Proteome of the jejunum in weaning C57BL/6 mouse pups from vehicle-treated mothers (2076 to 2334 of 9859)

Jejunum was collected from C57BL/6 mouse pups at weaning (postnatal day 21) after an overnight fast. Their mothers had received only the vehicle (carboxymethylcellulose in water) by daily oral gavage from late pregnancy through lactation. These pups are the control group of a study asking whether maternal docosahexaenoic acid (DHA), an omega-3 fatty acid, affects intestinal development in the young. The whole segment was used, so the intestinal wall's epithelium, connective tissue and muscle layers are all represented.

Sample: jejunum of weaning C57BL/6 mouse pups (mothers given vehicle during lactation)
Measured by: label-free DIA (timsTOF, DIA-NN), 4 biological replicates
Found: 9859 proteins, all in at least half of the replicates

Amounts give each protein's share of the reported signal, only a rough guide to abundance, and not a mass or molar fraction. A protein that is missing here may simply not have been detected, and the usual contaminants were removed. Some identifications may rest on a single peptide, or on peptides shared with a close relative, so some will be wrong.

Serine/threonine-protein phosphatase 6 catalytic subunit (Ppp6c): 81 ppm; CD166 antigen (Alcam): 81 ppm; Insulin-like growth factor-binding protein 7 (Igfbp7): 81 ppm; Small ribosomal subunit protein mS35 (Mrps35): 81 ppm; Pre-mRNA-processing factor 40 homolog A (Prpf40a): 81 ppm; Zinc finger CCCH-type antiviral protein 1 (Zc3hav1): 81 ppm; Coatomer subunit gamma-2 (Copg2): 81 ppm; La-related protein 1 (Larp1): 81 ppm; Propionyl-CoA carboxylase beta chain, mitochondrial (Pccb): 81 ppm; CYFIP-related Rac1 interactor B (Cyrib): 81 ppm; Uncharacterized protein C3orf20 homolog (Q8CDN1): 81 ppm; Plakophilin-2 (Pkp2): 81 ppm; ADP-ribosylation factor-like protein 1 (Arl1): 81 ppm; Kinesin-like protein KIF2A (Kif2a): 80 ppm; Receptor expression-enhancing protein 6 (Reep6): 80 ppm; Phosphatidylserine lipase ABHD16A (Abhd16a): 80 ppm; Charged multivesicular body protein 2a (Chmp2a): 80 ppm; Serine/threonine-protein kinase PAK 1 (Pak1): 80 ppm; Cysteine-rich and transmembrane domain-containing protein 1 (Cystm1): 80 ppm.
DNA-directed RNA polymerase II subunit RPB2 (Polr2b): 80 ppm; Cytosolic phospholipase A2 (Pla2g4a): 80 ppm; Heterogeneous nuclear ribonucleoprotein H2 (Hnrnph2): 80 ppm; Lanosterol 14-alpha demethylase (Cyp51a1): 80 ppm; Carboxypeptidase A1 (Cpa1): 80 ppm; Torsin-1A-interacting protein 2 (Tor1aip2): 80 ppm; Immediate early response 3-interacting protein 1 (Ier3ip1): 80 ppm; E3 ubiquitin-protein ligase HUWE1 (Huwe1): 79 ppm; Serine/arginine-rich splicing factor 4 (Srsf4): 79 ppm; Glutamine amidotransferase-like class 1 domain-containing protein 3, mitochondrial (Gatd3): 79 ppm; 3-hydroxyisobutyryl-CoA hydrolase, mitochondrial (Hibch): 79 ppm; Elongation factor-like GTPase 1 (Efl1): 79 ppm; Gamma-glutamylaminecyclotransferase (Ggact): 79 ppm; Ral GTPase-activating protein subunit beta (Ralgapb): 79 ppm; Alanyl-tRNA editing protein Aarsd1 (Aarsd1): 79 ppm; Diacylglycerol O-acyltransferase 1 (Dgat1): 79 ppm; Dystonin (Dst): 79 ppm; Kinesin family member 13B (Kif13b): 79 ppm; Ribosomal L1 domain-containing protein 1 (Rsl1d1): 79 ppm.
NADH dehydrogenase [ubiquinone] 1 alpha subcomplex subunit 6 (Ndufa6): 78 ppm; Cysteine-rich protein 2 (Crip2): 78 ppm; Protein NDRG1 (Ndrg1): 78 ppm; SWI/SNF-related matrix-associated actin-dependent regulator of chromatin subfamily A member 4 (Smarca4): 78 ppm; Protein phosphatase methylesterase 1 (Ppme1): 78 ppm; Endothelial differentiation-related factor 1 (Edf1): 78 ppm; AP-3 complex subunit beta-1 (Ap3b1): 78 ppm; Abl interactor 1 (Abi1): 78 ppm; Serine/threonine-protein kinase 25 (Stk25): 78 ppm; Mitochondrial transcription rescue factor 1 (Mtres1): 78 ppm; Pituitary tumor-transforming gene 1 protein-interacting protein (Pttg1ip): 78 ppm; Small ribosomal subunit protein mS29 (Dap3): 78 ppm; Integrin alpha-2 (Itga2): 78 ppm; Ribose-phosphate pyrophosphokinase 1 (Prps1): 78 ppm; Retinal dehydrogenase 2 (Aldh1a2): 78 ppm; Syntaxin-binding protein 3 (Stxbp3): 78 ppm; N-acetylgalactosaminyltransferase 7 (Galnt7): 78 ppm; O-phosphoseryl-tRNA(Sec) selenium transferase (Sepsecs): 78 ppm; Peptidyl-tRNA hydrolase 2, mitochondrial (Ptrh2): 78 ppm.
Calcineurin B homologous protein 2 (Chp2): 78 ppm; Long-chain-fatty-acid--CoA ligase 1 (Acsl1): 78 ppm; Thioredoxin-related transmembrane protein 2 (Tmx2): 77 ppm; ER membrane protein complex subunit 1 (Emc1): 77 ppm; Calponin-2 (Cnn2): 77 ppm; Gamma-soluble NSF attachment protein (Napg): 77 ppm; Large ribosomal subunit protein mL64 (Gadd45gip1): 77 ppm; NmrA-like family domain-containing protein 1 (Nmral1): 77 ppm; Dehydrogenase/reductase SDR family member 7 (Dhrs7): 77 ppm; H-2 class I histocompatibility antigen, Q10 alpha chain (H2-Q10): 77 ppm; Cytochrome P450 (Cyp2b23): 77 ppm; Glutathione S-transferase Mu 5 (Gstm5): 77 ppm; Acyl-coenzyme A diphosphatase NUDT19 (Nudt19): 77 ppm; Cleavage and polyadenylation specificity factor subunit 6 (Cpsf6): 77 ppm; Transient receptor potential cation channel subfamily M member 6 (Trpm6): 77 ppm; LIM domain only 7 (Lmo7): 77 ppm; Tyrosine-protein kinase JAK1 (Jak1): 77 ppm; BRO1 domain-containing protein BROX (Brox): 77 ppm; Kinesin light chain 4 (Klc4): 77 ppm.
Echinoderm microtubule-associated protein-like 4 (Eml4): 77 ppm; Myelin expression factor 2 (Myef2): 77 ppm; Cyclin-dependent kinase 11B (Cdk11b): 77 ppm; Amino acid transporter heavy chain SLC3A1 (Slc3a1): 77 ppm; IQ motif and SEC7 domain-containing protein 2 (Iqsec2): 77 ppm; Phospholemman (Fxyd1): 77 ppm; Signal recognition particle subunit SRP72 (Srp72): 77 ppm; Coiled-coil-helix-coiled-coil-helix domain-containing protein 7 (Chchd7): 77 ppm; 15-hydroxyprostaglandin dehydrogenase [NAD(+)] (Hpgd): 77 ppm; Protein POF1B (Pof1b): 77 ppm; Hydroxymethylglutaryl-CoA synthase, cytoplasmic (Hmgcs1): 77 ppm; Beta-hexosaminidase subunit alpha (Hexa): 77 ppm; Small ribosomal subunit protein mS33 (Mrps33): 76 ppm; Interferon-induced, double-stranded RNA-activated protein kinase (Eif2ak2): 76 ppm; DNA ligase 1 (Lig1): 76 ppm; Nucleolysin TIAR (Tial1): 76 ppm; 2',5'-phosphodiesterase 12 (Pde12): 76 ppm; GMP reductase 2 (Gmpr2): 76 ppm; Cadherin-related family member 5 (Cdhr5): 76 ppm.
E3 ubiquitin/ISG15 ligase TRIM25 (Trim25): 76 ppm; Protein FAM98A (Fam98a): 76 ppm; Serum paraoxonase/lactonase 3 (Pon3): 76 ppm; N-acetylglucosamine-6-sulfatase (Gns): 76 ppm; Disks large homolog 1 (Dlg1): 76 ppm; Small ribosomal subunit protein bS16m (Mrps16): 76 ppm; NADH dehydrogenase [ubiquinone] 1 alpha subcomplex assembly factor 2 (Ndufaf2): 75 ppm; Protein O-glucosyltransferase 3 (Poglut3): 75 ppm; Opioid growth factor receptor (Ogfr): 75 ppm; [Pyruvate dehydrogenase (acetyl-transferring)] kinase isozyme 3, mitochondrial (Pdk3): 75 ppm; Atlastin-2 (Atl2): 75 ppm; Utrophin (Utrn): 75 ppm; Fatty acyl-CoA reductase 1 (Far1): 75 ppm; Tetratricopeptide repeat protein 38 (Ttc38): 75 ppm; Tumor susceptibility gene 101 protein (Tsg101): 75 ppm; Replication factor C subunit 5 (Rfc5): 75 ppm; H-2 class I histocompatibility antigen, TLA(B) alpha chain (H2-T3): 75 ppm; Trimethyllysine dioxygenase, mitochondrial (Tmlhe): 75 ppm; Mucin 17, cell surface associated (Muc17): 75 ppm.
Small ribosomal subunit protein mS40 (Mrps18b): 75 ppm; BRISC and BRCA1-A complex member 2 (Babam2): 75 ppm; Mitochondrial inner membrane protein OXA1L (Oxa1l): 75 ppm; Pentraxin family member (Mptx2): 75 ppm; Polyglutamine-binding protein 1 (Pqbp1): 75 ppm; Cation-dependent mannose-6-phosphate receptor (M6pr): 75 ppm; Protein BRICK1 (Brk1): 75 ppm; Alpha-2-macroglobulin receptor-associated protein (Lrpap1): 75 ppm; Trafficking protein particle complex subunit 3 (Trappc3): 75 ppm; PHD finger-like domain-containing protein 5A (Phf5a): 75 ppm; Tetraspanin-13 (Tspan13): 75 ppm; E3 ubiquitin-protein ligase TRIM31 (Trim31): 75 ppm; Calpain-2 catalytic subunit (Capn2): 74 ppm; Derlin-1 (Derl1): 74 ppm; Sideroflexin-3 (Sfxn3): 74 ppm; Vacuolar protein sorting 13D (Vps13d): 74 ppm; Large ribosomal subunit protein mL50 (Mrpl50): 74 ppm; START domain-containing protein 10 (Stard10): 74 ppm; Ubiquitin-like protein 4A (Ubl4a): 74 ppm.
Peptidyl-prolyl cis-trans isomerase C (Ppic): 74 ppm; Tissue alpha-L-fucosidase (Fuca1): 74 ppm; Signal recognition particle subunit SRP54 (Srp54): 74 ppm; Importin subunit alpha-7 (Kpna6): 74 ppm; Fascin (Fscn1): 74 ppm; Radixin (Rdx): 74 ppm; Protein MAL2 (Mal2): 74 ppm; Endoplasmic reticulum transmembrane helix translocase (Atp13a1): 74 ppm; Protein C19orf12 homolog (Q8WUR0): 74 ppm; Putative RNA-binding protein Luc7-like 1 (Luc7l): 74 ppm; Tyrosine-protein phosphatase non-receptor type 6 (Ptpn6): 74 ppm; Tenascin XB (Tnxb): 74 ppm; Striatin (Strn): 74 ppm; Neurocalcin-delta (Ncald): 74 ppm; Scaffold attachment factor B1 (Safb): 74 ppm; 5'-nucleotidase (Nt5e): 73 ppm; Sterol O-acyltransferase 2 (Soat2): 73 ppm; Large ribosomal subunit protein mL38 (Mrpl38): 73 ppm; Hexokinase-2 (Hk2): 73 ppm.
Acetyl-coenzyme A synthetase, cytoplasmic (Acss2): 73 ppm; Lysosomal alpha-mannosidase (Man2b1): 73 ppm; Guanine nucleotide-binding protein G(s) subunit alpha isoforms XLas (Gnas): 73 ppm; ATP-dependent zinc metalloprotease YME1L1 (Yme1l1): 73 ppm; Ubiquitin-like modifier-activating enzyme 7 (Uba7): 73 ppm; E3 ubiquitin-protein ligase HECTD3 (Hectd3): 73 ppm; Cation-independent mannose-6-phosphate receptor (Igf2r): 73 ppm; Protein VAC14 homolog (Vac14): 73 ppm; Stromal interaction molecule 1 (Stim1): 73 ppm; Immunoglobulin heavy constant gamma 2C (Ighg2c): 73 ppm; Carboxypeptidase Q (Cpq): 73 ppm; Mannose-6-phosphate isomerase (Mpi): 72 ppm; cAMP-dependent protein kinase type I-alpha regulatory subunit (Prkar1a): 72 ppm; Plexin-B2 (Plxnb2): 72 ppm; Hormone-sensitive lipase (Lipe): 72 ppm; Glutathione S-transferase kappa 1 (Gstk1): 72 ppm; NPC1-like intracellular cholesterol transporter 1 (Npc1l1): 72 ppm; General transcription factor IIF subunit 2 (Gtf2f2): 72 ppm; Ribosomal protein S6 kinase alpha-3 (Rps6ka3): 72 ppm.
Bifunctional UDP-N-acetylglucosamine 2-epimerase/N-acetylmannosamine kinase (Gne): 72 ppm; Endonuclease domain-containing 1 protein (Endod1): 72 ppm; Lipoamide acyltransferase component of branched-chain alpha-keto acid dehydrogenase complex, mitochondrial (Dbt): 72 ppm; Cytohesin-1 (Cyth1): 72 ppm; Mitochondrial import receptor subunit TOM5 homolog (Tomm5): 72 ppm; Methylthioribulose-1-phosphate dehydratase (Apip): 72 ppm; Adaptin ear-binding coat-associated protein 2 (Necap2): 72 ppm; Small ribosomal subunit protein uS11m (Mrps11): 72 ppm; Emerin (Emd): 72 ppm; Nuclear pore complex protein Nup54 (Nup54): 72 ppm; Tripeptidyl-peptidase 1 (Tpp1): 72 ppm; c-Myc-binding protein (Mycbp): 72 ppm; Cytochrome P450 3A11 (Cyp3a11): 72 ppm; Fibrinogen gamma chain (Fgg): 72 ppm; Choline transporter-like protein 4 (Slc44a4): 71 ppm; STE20-like serine/threonine-protein kinase (Slk): 71 ppm; Large ribosomal subunit protein uL16m (Mrpl16): 71 ppm; Guanylate-binding protein 2 (Gbp2): 71 ppm; Cytochrome c oxidase subunit 7A1, mitochondrial (Cox7a1): 71 ppm.
Calcium-activated chloride channel regulator 4A (Clca4a): 71 ppm; Diphosphomevalonate decarboxylase (Mvd): 71 ppm; Granzyme A (Gzma): 71 ppm; Serine protease HTRA2, mitochondrial (Htra2): 71 ppm; U4/U6 small nuclear ribonucleoprotein Prp4 (Prpf4): 71 ppm; Putative phospholipase B-like 2 (Plbd2): 71 ppm; Ubiquinone biosynthesis protein COQ4 homolog, mitochondrial (Coq4): 71 ppm; Actin-binding protein WASF2 (Wasf2): 71 ppm; EGF-containing fibulin-like extracellular matrix protein 1 (Efemp1): 70 ppm; Actin-related protein 2/3 complex subunit 1A (Arpc1a): 70 ppm; Mitochondrial fission 1 protein (Fis1): 70 ppm; N-acetylglucosamine-6-phosphate deacetylase (Amdhd2): 70 ppm; Vacuolar protein sorting-associated protein VTA1 homolog (Vta1): 70 ppm; Replication factor C subunit 3 (Rfc3): 70 ppm; Lysophosphatidylserine lipase ABHD12 (Abhd12): 70 ppm; Solute carrier family 15 member 1 (Slc15a1): 70 ppm; CDP-diacylglycerol--inositol 3-phosphatidyltransferase (Cdipt): 70 ppm; RNA-binding protein 12 (Rbm12): 70 ppm; Cytochrome P450 CYP4F16 (Cyp4f16): 70 ppm.
Cullin-1 (Cul1): 70 ppm; N-alpha-acetyltransferase 50 (Naa50): 70 ppm; Enhancer of mRNA-decapping protein 4 (Edc4): 70 ppm; Ethylmalonyl-CoA decarboxylase (Echdc1): 70 ppm; Chromatin target of PRMT1 protein (Chtop): 70 ppm; Protein PBDC1 (Pbdc1): 70 ppm; Serine/threonine-protein phosphatase 2A 56 kDa regulatory subunit gamma isoform (Ppp2r5c): 70 ppm; Proteasome subunit beta type-5 (Psmb5): 70 ppm; Prefoldin subunit 5 (Pfdn5): 70 ppm; Polymerase delta-interacting protein 2 (Poldip2): 70 ppm; Dynein light chain Tctex-type 1 (Dynlt1): 69 ppm; Protein FRG1 (Frg1): 69 ppm; Prenylcysteine oxidase 1 (Pcyox1): 69 ppm; Bromodomain-containing protein 4 (Brd4): 69 ppm; Galectin-8 (Lgals8): 69 ppm; Microtubule-associated protein 1S (Map1s): 69 ppm; Putative adenosylhomocysteinase 3 (Ahcyl2): 69 ppm; Neutral cholesterol ester hydrolase 1 (Nceh1): 69 ppm; (3R)-3-hydroxyacyl-CoA dehydrogenase (Hsd17b8): 69 ppm.
Protein mono-ADP-ribosyltransferase PARP14 (Parp14): 69 ppm; Cleavage stimulation factor subunit 2 (Cstf2): 69 ppm; Kallikrein-1 (Klk1): 69 ppm; Molybdenum cofactor biosynthesis protein 1 (Mocs1): 69 ppm; UDP-N-acetylglucosamine--peptide N-acetylglucosaminyltransferase 110 kDa subunit (Ogt): 69 ppm; AP-2 complex subunit sigma (Ap2s1): 69 ppm; Cytochrome P450 4V2 (Cyp4v2): 69 ppm; Ras-related protein Rab-9A (Rab9a): 69 ppm; DnaJ heat shock protein family (Hsp40) member C13 (Dnajc13): 69 ppm; Serine/threonine-protein kinase MRCK beta (Cdc42bpb): 69 ppm; Leucine zipper protein 1 (Luzp1): 69 ppm; Pumilio homolog 3 (Pum3): 69 ppm; Transmembrane protease serine 4 (Tmprss4): 69 ppm; Dual specificity mitogen-activated protein kinase kinase 2 (Map2k2): 69 ppm; Tyrosine-protein kinase Lyn (Lyn): 69 ppm; Unconventional myosin-If (Myo1f): 69 ppm; Ankyrin repeat domain-containing protein 40 (Ankrd40): 68 ppm; 2-iminobutanoate/2-iminopropanoate deaminase (Rida): 68 ppm; Sorbin and SH3 domain-containing protein 2 (Sorbs2): 68 ppm.
Three-prime repair exonuclease 1 (Trex1): 68 ppm; Oxysterol-binding protein 1 (Osbp): 68 ppm; Acyl-coenzyme A thioesterase 9, mitochondrial (Acot9): 68 ppm; Protein argonaute-2 (Ago2): 68 ppm; Histone deacetylase 8 (Hdac8): 68 ppm; LysM and putative peptidoglycan-binding domain-containing protein 3 (Lysmd3): 68 ppm; SWI/SNF-related matrix-associated actin-dependent regulator of chromatin subfamily D member 2 (Smarcd2): 68 ppm; Saccharopine dehydrogenase-like oxidoreductase (Sccpdh): 68 ppm; Leukocyte surface antigen CD47 (Cd47): 68 ppm; ADP-ribosylation factor-like protein 2 (Arl2): 68 ppm; Ubiquitin carboxyl-terminal hydrolase isozyme L1 (Uchl1): 68 ppm; Protein disulfide-isomerase A5 (Pdia5): 68 ppm.